## Homo sapiens KH domain-containing RNA-binding protein QKI (QKI) (entries 1 to 288 of 866)

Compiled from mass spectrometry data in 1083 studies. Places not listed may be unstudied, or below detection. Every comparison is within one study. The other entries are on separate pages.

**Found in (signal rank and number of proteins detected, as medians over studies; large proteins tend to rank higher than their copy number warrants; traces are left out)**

- ventricular zone	#160 of 2600 (1 study)
- LGG275 astrocytoma cells	#290 of 5300 (1 study)
- SU-DIPGXIII cells	#230 of 2600 (1 study)
- differentiated neural progenitor cells	#360 of 5900 (1 study)
- neural stem cells	#450 of 8400 (2 studies, 440 to 460)
- MD55A3 cells	#470 of 7700 (1 study)
- CHLA-266 cells	#300 of 2700 (1 study)
- brain organoids (Homo sapiens with Oropouche virus)	#420 of 5200 (1 study)
- HEK293T cells (Homo sapiens with Human immunodeficiency virus 1)	#160 of 800 (1 study)
- DKFZ-BT66 cells	#480 of 5700 (1 study)
- Purkinje cells	#410 of 3400 (1 study)
- glioblastoma tumor	#410 of 3100 (1 study)
- neural progenitor cells	#600 of 5700 (5 studies, 420 to 1000)
- glioblastoma cells	#480 of 3600 (7 studies, 390 to 3000)
- telencephalic organoids	#620 of 5900 (1 study)
- diffuse intrinsic pontine glioma cells	#420 of 2600 (1 study)
- ReN-derived astrocytes	#460 of 2300 (1 study)
- adipose tissue mast cells	#540 of 3000 (1 study)
- iPSC-derived cardiac cells	#830 of 6800 (1 study)
- SaOS-2 cells	#750 of 5400 (2 studies, 160 to 1300)
- U-87 MG cells	#890 of 7400 (3 studies, 850 to 2000)
- stem cell-derived cerebral organoids	#780 of 5600 (1 study)
- lentoid bodies	#1000 of 8700 (1 study)
- iPSC-derived cardiomyocytes	#730 of 4600 (8 studies, middle half 630 to 900)
- spleen	#610 of 3200 (1 study)
- cardiac organoids	#790 of 5200 (2 studies, 680 to 900)
- SF188 cells	#570 of 2800 (1 study)
- DAOY cells	#840 of 5900 (2 studies, 820 to 860)
- iPSC-derived astrocytes (Homo sapiens with JC polyomavirus)	#950 of 7600 (1 study)
- motor cortex	#620 of 3000 (1 study)
- patient-derived glioblastoma cells	#730 of 4100 (1 study)
- kidney endothelial cells	#1100 of 8500 (1 study)
- brain endothelial cells	#1100 of 8500 (1 study)
- HEK293T cells (Homo sapiens with Human immunodeficiency virus 2)	#340 of 820 (1 study)
- U251 cells	#880 of 5400 (3 studies, 720 to 1000)
- QBI-293 cells	#1000 of 7000 (1 study)
- hESC-derived organoids	#1000 of 7200 (1 study)
- embryonic stem cells	#1000 of 7100 (6 studies, 950 to 2400)
- HK-2 cells (Homo sapiens with Severe acute respiratory syndrome coronavirus 2)	#800 of 4300 (1 study)
- SK-MEL-239 cells	#840 of 4700 (1 study)
- EA.hy926 cells	#1100 of 7900 (2 studies)
- iPSC-derived astrocytes	#1000 of 6800 (4 studies, 450 to 3900)
- MO3.13 cells	#540 of 1800 (4 studies, 510 to 1200)
- high-grade glioma	#740 of 3500 (2 studies, 600 to 880)
- melanoma tumor	#660 of 2700 (1 study)
- microglia	#1100 of 7200 (1 study)
- endothelial colony forming cells	#1200 of 8300 (1 study)
- lung endothelial cells	#1200 of 8500 (1 study)
- THP-1 cells (Homo sapiens with Mycobacterium marinum)	#710 of 3100 (1 study)
- ARPE-19 cells	#1000 of 6600 (2 studies, 1000 to 1100)
- liver endothelial cells	#1200 of 8400 (1 study)
- brain microvascular endothelial cells	#900 of 4900 (5 studies, 630 to 1000)
- SCaBER cells	#960 of 5400 (1 study)
- LPS141 cells	#1100 of 6600 (1 study)
- HUVEC	#1000 of 6300 (6 studies, 840 to 1200)
- iPSC-derived macrophages	#970 of 5300 (3 studies, 440 to 2200)
- liver sinusoidal endothelial cells	#1100 of 6800 (1 study)
- HAP1 cells	#1100 of 7000 (12 studies, middle half 980 to 1600)
- VL-17A cells	#1100 of 6100 (1 study)
- H9 embryonic stem cells	#920 of 4600 (1 study)
- AC16 cells (Homo sapiens with Severe acute respiratory syndrome coronavirus 2)	#900 of 4400 (1 study)
- head and neck squamous cell carcinoma tumor	#1300 of 9200 (1 study)
- cardiac endothelial cells	#1300 of 8400 (1 study)
- AC16 cells	#1100 of 6500 (2 studies, 960 to 1300)
- SU.86.86 cells	#1200 of 7900 (1 study)
- induced pluripotent stem cells	#1200 of 7200 (19 studies, middle half 1100 to 1400)
- blood outgrowth endothelial cells	#1300 of 8300 (1 study)
- iPSC-derived cardiomyocyte differentiation culture	#920 of 4400 (1 study)
- trigeminal ganglion	#680 of 2300 (1 study)
- melanoma	#1200 of 7300 (3 studies, 1100 to 2400)
- WM239A cells	#1200 of 7200 (1 study)
- differentiated neurons	#820 of 3200 (1 study)
- CHME3 cells	#900 of 3800 (1 study)
- white matter	#740 of 2600 (5 studies, 640 to 2200)
- skull	#960 of 4200 (2 studies, 600 to 1300)
- leukemic stem/progenitor cells	#1300 of 7800 (1 study)
- aortic smooth muscle cells	#1100 of 5300 (1 study)
- SK-OV-3 cells	#880 of 3400 (6 studies, 180 to 1300)
- cholangiocytes	#1300 of 7500 (1 study)
- embryoid bodies	#1300 of 7200 (1 study)
- skin tumor	#1200 of 6500 (1 study)
- pancreatic stroma	#1100 of 5300 (1 study)
- GSC456 glioblastoma stem cells	#1300 of 7000 (1 study)
- vertebra	#1200 of 5700 (1 study)
- Flp-In 293 cells	#1400 of 7700 (1 study)
- Expi293F cells	#900 of 3400 (1 study)
- SK-MEL-2 cells	#1300 of 6600 (1 study)
- JHOC-5 cells	#1300 of 6900 (2 studies, 1200 to 1300)
- skin-derived mast cells	#990 of 4100 (1 study)
- H460 cells	#1100 of 4800 (2 studies, 900 to 1300)
- cerebral organoids	#1200 of 5400 (9 studies, middle half 970 to 1200)
- substantia nigra	#1100 of 4800 (3 studies, 900 to 1100)
- neural stem cell spheroids	#810 of 2600 (1 study)
- HK-2 cells	#1100 of 4600 (2 studies, 810 to 1300)
- mobilized peripheral blood CD34+ cells	#1400 of 8300 (1 study)
- pericytes (Homo sapiens with Severe acute respiratory syndrome coronavirus 2)	#1300 of 6500 (1 study)
- fibroblasts (Homo sapiens with Human betaherpesvirus 5)	#1300 of 6900 (1 study)
- Flp-In T-REx 293 cells	#1400 of 8300 (1 study)
- SKOV3-IP1 cells	#1300 of 6300 (1 study)
- SK-N-SH cells (Homo sapiens with Severe acute respiratory syndrome coronavirus 2)	#1100 of 4600 (1 study)
- double-positive cells	#1200 of 5800 (1 study)
- skeletal muscle organoids	#490 of 920 (1 study)
- AML blasts	#1200 of 5800 (2 studies, 900 to 1500)
- iPSC-derived endothelial cells	#1300 of 6700 (1 study)
- NCI-H1975 cells	#1500 of 7900 (1 study)
- BEAS-2B cells	#1200 of 5100 (2 studies, 1000 to 1300)
- iPSC-derived neuronal cells	#1400 of 7600 (1 study)
- blood serum	#600 of 1300 (1 study)
- RD cells	#1400 of 7700 (2 studies, 1100 to 1800)
- AML cells	#1300 of 5800 (4 studies, 570 to 2300)
- heart	#970 of 3500 (4 studies, 420 to 1900)
- bronchoalveolar lavage fluid	#1100 of 4600 (1 study)
- 1321N1 cells	#1700 of 11000 (1 study)
- T24 cells	#1100 of 4400 (4 studies, 760 to 2700)
- astrocytes (Homo sapiens with Severe acute respiratory syndrome coronavirus 2)	#1200 of 5600 (1 study)
- cancer-associated fibroblasts	#1400 of 6700 (2 studies, 1100 to 1600)
- frontal lobe	#910 of 3000 (1 study)
- BeWo b30 cells	#1100 of 4000 (1 study)
- pericytes (Homo sapiens with Human immunodeficiency virus 1 with Severe acute respiratory syndrome coronavirus 2)	#1400 of 6500 (1 study)
- BT-549 cells	#1300 of 5900 (4 studies, 1200 to 1500)
- mesenchymal stem cells	#1300 of 6300 (3 studies, 940 to 1400)
- trophectoderm-like cells	#1600 of 8600 (1 study)
- umbilical vein endothelial cells	#1200 of 5400 (5 studies, 830 to 2700)
- iPSC-derived microglia	#1200 of 4800 (4 studies, 830 to 1900)
- THP-1 cells	#1100 of 4400 (19 studies, middle half 980 to 1400)
- A375R cells	#1300 of 5600 (1 study)
- OPM-2 cells	#1500 of 8100 (1 study)
- astrocytes (Homo sapiens with Human immunodeficiency virus 1 with Severe acute respiratory syndrome coronavirus 2)	#1300 of 5600 (1 study)
- NCI-H1650 cells	#1000 of 3300 (1 study)
- K562 cells	#1300 of 5900 (23 studies, middle half 1100 to 1700)
- HEK293 Flp-In cells	#1600 of 8400 (1 study)
- HSMM-C3 cells	#1100 of 4100 (1 study)
- HUVEC-CS cells	#1300 of 5900 (1 study)
- dermal microvascular endothelial cells	#1400 of 6700 (2 studies, 860 to 2000)
- fibroblasts	#1400 of 6800 (5 studies, 1200 to 3000)
- SNU-387 cells	#1400 of 6300 (2 studies, 790 to 2000)
- THP-1 macrophages	#1200 of 4800 (9 studies, middle half 920 to 1300)
- CD34+ hematopoietic stem/progenitor cells	#1500 of 7000 (1 study)
- 1411H cells	#800 of 2100 (1 study)
- MNT-1 cells	#1300 of 5800 (2 studies, 1300 to 1400)
- 1BR3-hTERT cells	#1500 of 7400 (1 study)
- brain	#1200 of 4700 (5 studies, 810 to 1800)
- aortic endothelial cells	#1400 of 6100 (2 studies, 1100 to 1800)
- Huh7 cells	#1500 of 7200 (11 studies, middle half 1100 to 2400)
- monocyte-derived macrophages	#1300 of 5000 (8 studies, middle half 940 to 1900)
- DKFZ-BT40 cells	#1400 of 5600 (1 study)
- C-28/I2 cells	#1100 of 3800 (1 study)
- neuroepithelial stem cells	#1000 of 3200 (1 study)
- medial ganglionic eminence	#510 of 760 (1 study)
- MOLM-13 cells	#1300 of 4800 (4 studies, 830 to 1600)
- LS174T cells	#1400 of 6000 (1 study)
- ES-2 cells	#1300 of 4800 (1 study)
- HEK293 cells	#1400 of 6000 (47 studies, middle half 1100 to 1700)
- ERα-CALUX cells	#1300 of 4700 (1 study)
- pluripotent stem cells	#1400 of 5600 (1 study)
- endothelial cells	#960 of 2700 (2 studies, 620 to 1300)
- kidney organoids	#1200 of 3800 (2 studies, 580 to 1700)
- KGN cells	#1200 of 4100 (3 studies, 1000 to 1600)
- cortical organoids	#1300 of 4800 (5 studies, 590 to 2300)
- MDA-MB-231-LM2 cells	#1400 of 5600 (1 study)
- SUM159PT cells	#1400 of 5600 (5 studies, 1000 to 2900)
- A431 cells	#1700 of 7900 (3 studies, 1600 to 2300)
- HEL92.1.7 cells	#1400 of 5800 (1 study)
- hTERT RPE-1 cells	#1600 of 7100 (3 studies, 1400 to 2300)
- iPSC-derived midbrain dopaminergic neurons	#1600 of 6800 (2 studies)
- HMC3 cells	#1700 of 8100 (2 studies, 1500 to 1900)
- granulosa cells	#1300 of 4600 (2 studies, 1200 to 1400)
- glomeruli	#1200 of 4000 (2 studies, 1100 to 1300)
- OV81.2 cells	#1600 of 7200 (1 study)
- hepatic progenitor cells	#1100 of 3400 (1 study)
- BLM cells	#1700 of 7700 (1 study)
- exocrine pancreas parenchyma	#960 of 2500 (1 study)
- KURAMOCHI cells	#1400 of 5100 (1 study)
- A375 cells	#1500 of 6000 (12 studies, middle half 1300 to 2000)
- hematopoietic stem cells	#1200 of 3500 (1 study)
- D283 Med cells	#1900 of 9600 (1 study)
- hepatocyte-like cells	#1100 of 3300 (1 study)
- iPSC-derived neural cells	#1800 of 8300 (1 study)
- monocytes	#1100 of 2900 (4 studies, 600 to 1400)
- EOL-1 cells	#1500 of 5900 (1 study)
- KYSE-270 cells	#1800 of 8300 (1 study)
- Hep3B2.1-7 cells	#1600 of 6600 (1 study)
- Panc-1 cells	#1500 of 5900 (7 studies, 870 to 2500)
- MV4-11 cells	#1600 of 6300 (6 studies, 1000 to 1800)
- THP-1 macrophages (Homo sapiens with Vaccinia virus)	#1700 of 7200 (1 study)
- HEK293T cells	#1500 of 5400 (43 studies, middle half 1200 to 1700)
- meninges	#1100 of 3100 (1 study)
- glomerulus	#1100 of 2900 (2 studies, 1000 to 1100)
- MelJuSo cells	#1400 of 5000 (2 studies, 1100 to 1700)
- peripheral blood mononuclear cells	#1500 of 5900 (5 studies, 1400 to 2300)
- mesangial cells	#1700 of 6800 (1 study)
- colon	#1400 of 4800 (3 studies, 1300 to 3600)
- BT40 cells	#1400 of 4600 (1 study)
- SK-MEL-147 cells	#1800 of 8000 (1 study)
- temporal cortex	#1400 of 4800 (2 studies, 980 to 1800)
- iPSC-derived podocytes	#1200 of 3400 (1 study)
- SK-N-BE(2)-C cells	#1400 of 4700 (1 study)
- OCI-AML2 cells	#1500 of 5200 (2 studies, 1100 to 1800)
- LUHMES cells	#1400 of 4700 (2 studies, 1100 to 1700)
- HBLAK cells	#1000 of 2400 (1 study)
- SNU-423 cells	#1700 of 6600 (1 study)
- H1299 cells	#1800 of 7300 (3 studies, 920 to 3800)
- cardiac microtissue	#1200 of 3300 (1 study)
- iPSC-derived neural stem cells (Homo sapiens with Dengue virus)	#800 of 1500 (1 study)
- RCC4 cells	#1600 of 6300 (1 study)
- brainstem organoids	#1100 of 3000 (1 study)
- internal thoracic artery endothelial cells	#1100 of 3000 (1 study)
- T-REx-293 cells	#1800 of 7100 (2 studies, 1500 to 2000)
- NB4 cells	#1500 of 4900 (2 studies, 1400 to 1500)
- epidermis	#1100 of 2600 (1 study)
- bone marrow leukemic blasts	#980 of 2200 (1 study)
- cortical plate	#1100 of 2600 (1 study)
- neurons	#1600 of 5800 (1 study)
- amygdala	#870 of 1700 (1 study)
- HEK293A cells	#1400 of 4400 (1 study)
- iPSC-derived neural stem cells	#820 of 1500 (1 study)
- OCI-AML5 cells	#1600 of 5900 (1 study)
- 143B cells	#1400 of 4500 (1 study)
- neuroblastoma cells	#1000 of 2300 (2 studies, 350 to 1700)
- subcutaneous adipose tissue	#1500 of 4800 (2 studies, 1200 to 1700)
- UM-UC-3 cells	#1400 of 4100 (2 studies, 1200 to 1500)
- teratoma	#1200 of 3400 (1 study)
- olfactory neuroepithelial cells	#1200 of 2900 (1 study)
- MCF10A cells	#1700 of 6000 (8 studies, middle half 1600 to 2000)
- podocytes	#1100 of 2700 (2 studies, 1000 to 1200)
- hippocampus	#1400 of 4200 (3 studies, 1200 to 1700)
- articular chondrocytes	#1800 of 7200 (1 study)
- RPTEC/TERT1 cells	#1200 of 3300 (2 studies, 1200 to 1300)
- esophagus	#1600 of 5800 (3 studies, 1600 to 4100)
- HL-60 cells	#1600 of 5500 (4 studies, 820 to 2300)
- BJ-5ta cells	#1700 of 6400 (1 study)
- KBM-7 cells	#1900 of 7500 (1 study)
- choroid plexus organoids	#1700 of 6300 (1 study)
- peripheral blood leukemia cells	#1600 of 5600 (3 studies)
- Kasumi-1 cells	#1500 of 4500 (3 studies, 1300 to 1900)
- SK-BR-3 cells	#1600 of 5700 (2 studies, 1400 to 1900)
- NCI-H23 cells	#1700 of 6100 (2 studies, 960 to 2400)
- coronary artery endothelial cells	#1400 of 3900 (4 studies, 790 to 1400)
- NT2-D1 cells	#1500 of 4800 (1 study)
- LN-229 cells	#1200 of 2900 (1 study)
- 786-O cells	#950 of 1900 (2 studies, 800 to 1100)
- HEL cells	#1600 of 5500 (1 study)
- MM6 cells	#1700 of 5900 (1 study)
- H4 cells	#1600 of 5100 (1 study)
- pelvis	#1600 of 5400 (1 study)
- dermal fibroblasts	#1700 of 5700 (9 studies, middle half 1600 to 1800)
- HepG2 cells	#1700 of 5800 (21 studies, middle half 1200 to 1900)
- glioblastoma stem cells	#1300 of 3400 (1 study)
- NCI-H2030 cells	#1700 of 5600 (2 studies, 1400 to 1900)
- peripheral blood AML blasts	#1700 of 5500 (1 study)
- pericytes	#1800 of 6500 (1 study)
- induced hepatocytes	#1700 of 5900 (1 study)
- synovial fibroblasts	#1400 of 4100 (2 studies, 1100 to 1800)
- A2780 cells	#1800 of 6100 (4 studies, 980 to 2100)
- bone marrow mesenchymal stromal cells	#1600 of 4800 (2 studies, 1200 to 1900)
- A1847 cells	#1500 of 4400 (1 study)
- pancreatic stellate cells	#1500 of 4200 (1 study)
- SEM cells	#2100 of 8100 (1 study)
- tumor pericytes	#1700 of 5600 (1 study)
- RS4;11 cells	#1700 of 5800 (1 study)
- KG-1a cells	#1800 of 6000 (1 study)
- MEL202 R625G-DEG cells	#2000 of 7900 (1 study)
- SK-MEL-28 cells	#1900 of 7000 (2 studies, 1900 to 2000)
- iPSC-derived neural stem cells (Homo sapiens with Zika virus)	#890 of 1500 (1 study)
- frontal cortex	#1400 of 3900 (4 studies, 1300 to 2100)
- prefrontal cortex	#2100 of 8500 (1 study)
- adrenal gland	#1800 of 6300 (3 studies, 790 to 3000)
- Mono-Mac-6 cells	#1800 of 6000 (1 study)
- dental pulp stem cells	#1500 of 4400 (1 study)
- Huh7 xenograft tumor (Homo sapiens with Mus musculus)	#1500 of 4400 (1 study)
- MEG-01 cells	#2000 of 7300 (2 studies, 1800 to 2200)
- LX-2 cells	#2000 of 7300 (2 studies, 1100 to 2900)
- MUTZ-3 cells	#1500 of 4200 (1 study)
- hepatic stellate cells	#1900 of 6400 (1 study)
- ovarian clear cell carcinoma cells	#1800 of 6100 (1 study)
- PC-3 cells	#1900 of 6400 (9 studies, middle half 1300 to 2200)
- placental villi (Homo sapiens with Zika virus)	#1300 of 3200 (1 study)
- entorhinal cortex	#1600 of 4800 (1 study)
- ovarian tumor	#2000 of 7300 (3 studies, 1900 to 3000)
- tonsil	#1700 of 5000 (1 study)
- skin fibroblasts	#1600 of 4400 (7 studies, 1300 to 1800)
- OECM-1 cells	#2000 of 6700 (1 study)
- U2OS cells	#1700 of 5200 (18 studies, middle half 1400 to 2100)
- U1 cells (Homo sapiens with Human immunodeficiency virus 1)	#1900 of 6400 (1 study)
- Caki-1 cells	#1300 of 2800 (2 studies, 920 to 1600)
- HFF-1 cells	#1700 of 4700 (4 studies, 1500 to 2500)
- SET-2 cells	#1900 of 5900 (1 study)
- HD-MB03 cells	#1600 of 4300 (2 studies, 1300 to 1900)